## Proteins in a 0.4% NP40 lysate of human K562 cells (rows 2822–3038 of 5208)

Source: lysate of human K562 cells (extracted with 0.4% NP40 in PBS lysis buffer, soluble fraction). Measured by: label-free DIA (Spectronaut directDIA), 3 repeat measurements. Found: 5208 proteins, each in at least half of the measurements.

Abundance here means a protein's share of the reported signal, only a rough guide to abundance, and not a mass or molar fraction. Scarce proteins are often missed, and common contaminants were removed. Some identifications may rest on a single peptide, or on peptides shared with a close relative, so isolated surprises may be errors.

rank	gene	protein	share (ppm)	seen in
2822	SLC19A1	Reduced folate transporter	39	3/3
2823	EIF4A2	Eukaryotic initiation factor 4A-II	39	3/3
2824	RCSD1	CapZ-interacting protein	39	3/3
2825	NEDD4L	E3 ubiquitin-protein ligase NEDD4-like	39	3/3
2826	ABCF3	ATP-binding cassette sub-family F member 3	39	3/3
2827	FUNDC2	FUN14 domain-containing protein 2	39	2/3
2828	GAA	Lysosomal alpha-glucosidase	39	3/3
2829	EDC3	Enhancer of mRNA-decapping protein 3	39	3/3
2830	LMAN2L	VIP36-like protein	39	3/3
2831	YTHDF2	YTH domain-containing family protein 2	39	3/3
2832	SMARCA5	SWI/SNF-related matrix-associated actin-dependent regulator of chromatin subfamily A member 5	39	3/3
2833	ARFGEF2	Brefeldin A-inhibited guanine nucleotide-exchange protein 2	39	3/3
2834	SNRPF	Small nuclear ribonucleoprotein F	39	3/3
2835	SLC25A10	Mitochondrial dicarboxylate carrier	39	3/3
2836	OGT	UDP-N-acetylglucosamine--peptide N-acetylglucosaminyltransferase 110 kDa subunit	39	3/3
2837	RNF113A	E3 ubiquitin-protein ligase RNF113A	39	3/3
2838	NLRP2	NACHT, LRR and PYD domains-containing protein 2	39	3/3
2839	TXNL4A	Thioredoxin-like protein 4A	39	3/3
2840	DDAH2	Putative hydrolase DDAH2	39	3/3
2841	PPM1B	Protein phosphatase 1B	39	3/3
2842	CDKN2C	Cyclin-dependent kinase 4 inhibitor C	39	2/3
2843	NIFK	MKI67 FHA domain-interacting nucleolar phosphoprotein	39	3/3
2844	MICOS10	MICOS complex subunit MIC10	39	3/3
2845	STRBP	Spermatid perinuclear RNA-binding protein	39	3/3
2846	PRUNE1	Exopolyphosphatase PRUNE1	39	3/3
2847	DCP1A	mRNA-decapping enzyme 1A	39	3/3
2848	METTL5	rRNA N(6)-adenosine-methyltransferase METTL5	39	3/3
2849	SCYL2	SCY1-like protein 2	39	3/3
2850	AQR	RNA helicase aquarius	38	3/3
2851	ASF1B	Histone chaperone ASF1B	38	3/3
2852	RNF7	RING-box protein 2	38	3/3
2853	RER1	Protein RER1	38	3/3
2854	SLC39A3	Zinc transporter ZIP3	38	3/3
2855	HMG20A	High mobility group protein 20A	38	3/3
2856	SCOC	Short coiled-coil protein	38	3/3
2857	ARHGEF7	Rho guanine nucleotide exchange factor 7	38	3/3
2858	CAVIN1	Caveolae-associated protein 1	38	3/3
2859	NRAS/HRAS	GTPase NRas	38	2/3
2860	C1orf122	Uncharacterized protein C1orf122	38	3/3
2861	LSM14B	Protein LSM14 homolog B	38	3/3
2862	BLOC1S3	Biogenesis of lysosome-related organelles complex 1 subunit 3	38	3/3
2863	PEF1	Peflin	38	3/3
2864	MIOS	GATOR2 complex protein MIOS	38	3/3
2865	EI24	Etoposide-induced protein 2.4 homolog	38	3/3
2866	GUK1	Guanylate kinase	38	3/3
2867	GMPPA	Mannose-1-phosphate guanylyltransferase regulatory subunit alpha	38	3/3
2868	DNAJB6	DnaJ homolog subfamily B member 6	38	3/3
2869	UCK2	Uridine-cytidine kinase 2	38	3/3
2870	THEM6	Protein THEM6	38	3/3
2871	CCDC171	Coiled-coil domain-containing protein 171	38	2/3
2872	ACSF3	Malonate--CoA ligase ACSF3, mitochondrial	38	3/3
2873	DNAJC21	DnaJ homolog subfamily C member 21	38	3/3
2874	NUP160	Nuclear pore complex protein Nup160	38	3/3
2875	RBM34	RNA-binding protein 34	38	3/3
2876	ACIN1	Apoptotic chromatin condensation inducer in the nucleus	38	3/3
2877	STAU2	Double-stranded RNA-binding protein Staufen homolog 2	38	3/3
2878	ZC3H4	Zinc finger CCCH domain-containing protein 4	37	3/3
2879	TMA7	Translation machinery-associated protein 7	37	3/3
2880	NFKB1	Nuclear factor NF-kappa-B p105 subunit	37	3/3
2881	NAA20	N-alpha-acetyltransferase 20	37	3/3
2882	ADISSP	Adipose-secreted signaling protein	37	3/3
2883	BCKDHB	2-oxoisovalerate dehydrogenase subunit beta, mitochondrial	37	3/3
2884	R3HDM4	R3H domain-containing protein 4	37	3/3
2885	GABPA	GA-binding protein alpha chain	37	3/3
2886	SORT1	Sortilin	37	3/3
2887	FRYL	Protein furry homolog-like	37	3/3
2888	BCL2L1	Bcl-2-like protein 1	37	3/3
2889	PPP1R12A	Protein phosphatase 1 regulatory subunit 12A	37	3/3
2890	GEMIN4	Gem-associated protein 4	37	3/3
2891	PPT2	Lysosomal thioesterase PPT2	37	3/3
2892	SIPA1	Signal-induced proliferation-associated protein 1	37	3/3
2893	TRRAP	Transformation/transcription domain-associated protein	37	3/3
2894	WDR4	tRNA (guanine-N(7)-)-methyltransferase non-catalytic subunit WDR4	37	3/3
2895	TLE3	Transducin-like enhancer protein 3	37	3/3
2896	APOBEC3C	DNA dC->dU-editing enzyme APOBEC-3C	37	3/3
2897	GTF3C4	General transcription factor 3C polypeptide 4	37	3/3
2898	CCNA2	Cyclin-A2	37	3/3
2899	COMMD5	COMM domain-containing protein 5	37	3/3
2900	TUBGCP2	Gamma-tubulin complex component 2	37	3/3
2901	MVK	Mevalonate kinase	37	3/3
2902	TBC1D5	TBC1 domain family member 5	37	3/3
2903	MBOAT7	Membrane-bound acylglycerophosphatidylinositol O-acyltransferase MBOAT7	37	3/3
2904	TTC4	Tetratricopeptide repeat protein 4	37	3/3
2905	AHCYL1	S-adenosylhomocysteine hydrolase-like protein 1	37	3/3
2906	NUP50	Nuclear pore complex protein Nup50	37	3/3
2907	MRPS12	Small ribosomal subunit protein uS12m	37	3/3
2908	QTRT2	Queuine tRNA-ribosyltransferase accessory subunit 2	37	3/3
2909	VPS33B	Vacuolar protein sorting-associated protein 33B	37	3/3
2910	ECHDC1	Ethylmalonyl-CoA decarboxylase	37	3/3
2911	SEC24B	Protein transport protein Sec24B	37	3/3
2912	ANKRD50	Ankyrin repeat domain-containing protein 50	37	2/3
2913	GATAD2B	Transcriptional repressor p66-beta	37	3/3
2914	NADK	NAD kinase	37	2/3
2915	NT5C	5'(3')-deoxyribonucleotidase, cytosolic type	37	3/3
2916	PSIP1	PC4 and SFRS1-interacting protein	37	3/3
2917	UFSP2	Ufm1-specific protease 2	37	3/3
2918	ZNF428	Zinc finger protein 428	37	3/3
2919	CMIP	C-Maf-inducing protein	37	3/3
2920	METTL13	eEF1A lysine and N-terminal methyltransferase	37	3/3
2921	RRS1	Ribosome biogenesis regulatory protein homolog	37	3/3
2922	PUM1	Pumilio homolog 1	37	3/3
2923	PITPNA	Phosphatidylinositol transfer protein alpha isoform	37	3/3
2924	DBT	Lipoamide acyltransferase component of branched-chain alpha-keto acid dehydrogenase complex, mitochondrial	36	3/3
2925	AP2A2	AP-2 complex subunit alpha-2	36	3/3
2926	UQCRQ	Cytochrome b-c1 complex subunit 8	36	3/3
2927	NDC80	Kinetochore protein NDC80 homolog	36	3/3
2928	RIPK1	Receptor-interacting serine/threonine-protein kinase 1	36	3/3
2929	GPKOW	G-patch domain and KOW motifs-containing protein	36	3/3
2930	COG4	Conserved oligomeric Golgi complex subunit 4	36	3/3
2931	GPAA1	GPI-anchor transamidase component GPAA1	36	3/3
2932	RUSF1	RUS family member 1	36	3/3
2933	TRPV2	Transient receptor potential cation channel subfamily V member 2	36	3/3
2934	TUBB8	Tubulin beta-8 chain	36	2/3
2935	DDX20	Probable ATP-dependent RNA helicase DDX20	36	3/3
2936	CCNH	Cyclin-H	36	3/3
2937	PCTP	Phosphatidylcholine transfer protein	36	3/3
2938	TMED7	Transmembrane emp24 domain-containing protein 7	36	3/3
2939	FLAD1	FAD synthase	36	3/3
2940	MRPL15	Large ribosomal subunit protein uL15m	36	3/3
2941	PIEZO1	Piezo-type mechanosensitive ion channel component 1	36	3/3
2942	PLEKHF2	Pleckstrin homology domain-containing family F member 2	36	3/3
2943	CC2D1A	Coiled-coil and C2 domain-containing protein 1A	36	3/3
2944	PLD3	5'-3' exonuclease PLD3	36	3/3
2945	INPPL1	Phosphatidylinositol 3,4,5-trisphosphate 5-phosphatase 2	36	3/3
2946	THOC7	THO complex subunit 7	36	3/3
2947	HIF1AN	Hypoxia-inducible factor 1-alpha inhibitor	36	3/3
2948	ROMO1	Reactive oxygen species modulator 1	36	3/3
2949	PWP1	Periodic tryptophan protein 1 homolog	36	3/3
2950	GSE1	Genetic suppressor element 1	36	3/3
2951	TXLNG	Gamma-taxilin	36	3/3
2952	TMX3	Protein disulfide-isomerase TMX3	36	3/3
2953	ANKS1A	Ankyrin repeat and SAM domain-containing protein 1A	36	3/3
2954	YIF1B	Protein YIF1B	36	3/3
2955	ZNRD2	Protein ZNRD2	36	3/3
2956	PDPR	Pyruvate dehydrogenase phosphatase regulatory subunit, mitochondrial	36	3/3
2957	ACTR10	Actin-related protein 10	36	3/3
2958	BLOC1S4	Biogenesis of lysosome-related organelles complex 1 subunit 4	36	3/3
2959	NOPCHAP1	NOP protein chaperone 1	36	3/3
2960	RFT1	Man(5)GlcNAc(2)-PP-dolichol translocation protein RFT1	36	3/3
2961	SH3GLB1	Endophilin-B1	36	3/3
2962	AARSD1	Alanyl-tRNA editing protein Aarsd1	36	3/3
2963	SCRN3	Secernin-3	36	3/3
2964	NCDN	Neurochondrin	36	3/3
2965	FAM210A	Protein FAM210A	36	2/3
2966	RPTOR	Regulatory-associated protein of mTOR	36	3/3
2967	PIK3R1	Phosphatidylinositol 3-kinase regulatory subunit alpha	36	3/3
2968	RCN2	Reticulocalbin-2	36	3/3
2969	C19orf25	UPF0449 protein C19orf25	36	3/3
2970	PTK2	Focal adhesion kinase 1	36	3/3
2971	CDC16	Cell division cycle protein 16 homolog	36	3/3
2972	YTHDC2	3'-5' RNA helicase YTHDC2	36	3/3
2973	PELO	Protein pelota homolog	35	3/3
2974	SELENOF	Selenoprotein F	35	3/3
2975	ANAPC1	Anaphase-promoting complex subunit 1	35	3/3
2976	CDC27	Cell division cycle protein 27 homolog	35	3/3
2977	UBXN7	UBX domain-containing protein 7	35	3/3
2978	EMC8	ER membrane protein complex subunit 8	35	3/3
2979	ARHGAP17	Rho GTPase-activating protein 17	35	3/3
2980	SELENOH	Selenoprotein H	35	3/3
2981	RLIG1	RNA ligase 1	35	3/3
2982	RNASET2	Ribonuclease T2	35	3/3
2983	PANK4	4'-phosphopantetheine phosphatase	35	3/3
2984	TMED1	Transmembrane emp24 domain-containing protein 1	35	3/3
2985	ZC3H14	Zinc finger CCCH domain-containing protein 14	35	3/3
2986	FAM118B	Protein FAM118B	35	3/3
2987	NUF2	Kinetochore protein Nuf2	35	3/3
2988	CCDC9	Coiled-coil domain-containing protein 9	35	3/3
2989	PIGS	GPI-anchor transamidase component PIGS	35	3/3
2990	TMEM50A	Transmembrane protein 50A	35	3/3
2991	PCCA	Propionyl-CoA carboxylase alpha chain, mitochondrial	35	3/3
2992	MAN1A1	Mannosyl-oligosaccharide 1,2-alpha-mannosidase IA	35	3/3
2993	CLCC1	Chloride channel CLIC-like protein 1	35	3/3
2994	PGM2L1	Glucose 1,6-bisphosphate synthase	35	3/3
2995	MTO1	5-taurinomethyluridine-[tRNA] synthase subunit MTO1, mitochondrial	35	3/3
2996	SFT2D3	Vesicle transport protein SFT2C	35	3/3
2997	CDK2AP1/CDK2AP2	Cyclin-dependent kinase 2-associated protein 1	35	3/3
2998	WDCP	WD repeat and coiled-coil-containing protein	35	3/3
2999	MRPL4	Large ribosomal subunit protein uL4m	35	3/3
3000	DDX49	Probable ATP-dependent RNA helicase DDX49	35	3/3
3001	CUTC	Copper homeostasis protein cutC homolog	35	3/3
3002	CDC42BPA	Serine/threonine-protein kinase MRCK alpha	35	3/3
3003	POLA2	DNA polymerase alpha subunit B	35	3/3
3004	KAT8	Histone acetyltransferase KAT8	35	3/3
3005	NUDT2	Bis(5'-nucleosyl)-tetraphosphatase [asymmetrical]	35	3/3
3006	MVB12A	Multivesicular body subunit 12A	35	3/3
3007	OGFR	Opioid growth factor receptor	35	3/3
3008	NARF	Nuclear prelamin A recognition factor	35	3/3
3009	PRKCI	Protein kinase C iota type	35	3/3
3010	BICD2	Protein bicaudal D homolog 2	35	3/3
3011	EXOC2	Exocyst complex component 2	35	3/3
3012	PPIL4	Peptidyl-prolyl cis-trans isomerase-like 4	35	3/3
3013	INTS11	Integrator complex subunit 11	35	3/3
3014	MRPL35	Large ribosomal subunit protein bL35m	34	3/3
3015	SCFD2	Sec1 family domain-containing protein 2	34	3/3
3016	CLCN3	H(+)/Cl(-) exchange transporter 3	34	3/3
3017	ACAA1	3-ketoacyl-CoA thiolase, peroxisomal	34	3/3
3018	VPS4B	Vacuolar protein sorting-associated protein 4B	34	3/3
3019	PLOD2	Procollagen-lysine,2-oxoglutarate 5-dioxygenase 2	34	3/3
3020	ACAD8	Isobutyryl-CoA dehydrogenase, mitochondrial	34	3/3
3021	HIC2	Hypermethylated in cancer 2 protein	34	3/3
3022	DERA	Deoxyribose-phosphate aldolase	34	3/3
3023	APOOL	MICOS complex subunit MIC27	34	3/3
3024	PTTG1IP	Pituitary tumor-transforming gene 1 protein-interacting protein	34	3/3
3025	METTL1	tRNA (guanine-N(7)-)-methyltransferase	34	3/3
3026	TAOK1	Serine/threonine-protein kinase TAO1	34	3/3
3027	SBNO1	Protein strawberry notch homolog 1	34	3/3
3028	PIGG	GPI ethanolamine phosphate transferase 2, catalytic subunit	34	3/3
3029	SREK1	Splicing regulatory glutamine/lysine-rich protein 1	34	3/3
3030	NDUFV3	NADH dehydrogenase [ubiquinone] flavoprotein 3, mitochondrial	34	3/3
3031	USP24	Ubiquitin carboxyl-terminal hydrolase 24	34	3/3
3032	PATL1	Protein PAT1 homolog 1	34	3/3
3033	CMSS1	Protein CMSS1	34	3/3
3034	MORF4L2	Mortality factor 4-like protein 2	34	3/3
3035	EMG1	Ribosomal RNA small subunit methyltransferase NEP1	34	3/3
3036	TRABD	TraB domain-containing protein	34	2/3
3037	ELOF1	Transcription elongation factor 1 homolog	34	3/3
3038	AVL9	Late secretory pathway protein AVL9 homolog	34	3/3